Title: Metabolites detected in mature seeds of rice cultivar Nipponbare (Oryza sativa japonica) by GC-TOF/MS

Mature rice seeds of the temperate japonica cultivar Nipponbare, the reference-genome variety, were harvested from field-grown plants about 40 days after heading, dried and stored. Polar and semipolar metabolites were extracted in methanol/chloroform/water and analysed as trimethylsilyl derivatives by one-dimensional gas chromatography with time-of-flight mass spectrometry. Identifications rest on retention index and matches to reference spectral libraries.

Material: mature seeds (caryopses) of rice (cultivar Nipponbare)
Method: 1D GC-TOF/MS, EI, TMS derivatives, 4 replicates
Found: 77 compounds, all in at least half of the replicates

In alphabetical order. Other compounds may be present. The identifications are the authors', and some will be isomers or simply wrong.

2-Hydroxyglutaric acid
3-Cyanoalanine
4-Aminobutyric acid
4-Coumaric acid
Alanine
Allantoin
alpha-Tocopherol
Aspartic acid
beta-Alanine
beta-Sitosterol
Cholesterol
Citric acid
Cysteine
Dihydrouracil
Erythritol
Fructose
Fumaric acid
Galactose
Gluconic acid
Glucosaminic acid
Glucose
Glutamic acid
Glutamine
Glyceric acid
Glycerol
Glycerol 3-phosphate
Glycine
Hexacosanoic acid
Histidine
Homoserine
Indole-3-acetic acid
Isoleucine
Leucine
Lignoceric acid
Linoleic acid
Lysine
Malic acid
Mannitol
Mannose
Methionine
MG 18:1
myo-Inositol
myo-Inositol 1-phosphate
Myristic acid
N-Acetylglucosamine
Nicotianamine
Oleic acid
Ornithine
Palmitic acid
Pantothenic acid
Phenylalanine
Phosphate
Proline
Protocatechuic acid
Putrescine
Pyroglutamic acid
Raffinose
Ribose
Salicylic acid
Shikimic acid
Sorbitol
Stearic acid
Stigmasterol
Succinic acid
Sucrose
Taxifolin
Threitol
Threonic acid
Threonine
Trehalose
Tryptophan
Tyrosine
Uracil
Urea
Valine
Xylitol or Arabitol
Xylose

The detected set is typical of a cereal grain: proteinogenic amino acids, sugars and sugar alcohols, tricarboxylic acid cycle intermediates, fatty acids, phytosterols such as beta-sitosterol and stigmasterol, and alpha-tocopherol. Nicotianamine, the plant metal chelator, is also detected.